rpl10a (Ribosomal protein) in Xenopus tropicalis

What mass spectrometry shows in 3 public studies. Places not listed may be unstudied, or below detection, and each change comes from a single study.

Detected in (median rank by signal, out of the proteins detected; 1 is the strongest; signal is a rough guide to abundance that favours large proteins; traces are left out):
- toe tip with claw: #240 of 2100 (1 study)
- embryo: #270 of 1900 (1 study)
- back skin: #370 of 2100 (1 study)
- toe tip: #520 of 2300 (1 study)

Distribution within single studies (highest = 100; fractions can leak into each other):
- toe tip with claw 100, back skin 54, toe tip 31

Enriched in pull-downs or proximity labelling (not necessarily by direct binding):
- HA-E2f1 pull-down vs control pull-down, in anti-HA immunoprecipitates from stage 8 Xenopus tropicalis embryos: 5-fold (n=2)

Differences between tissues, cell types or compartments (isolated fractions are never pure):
- clawless outer toe tips vs back skin, in Xenopus tropicalis: 1.8-fold lower (n=3)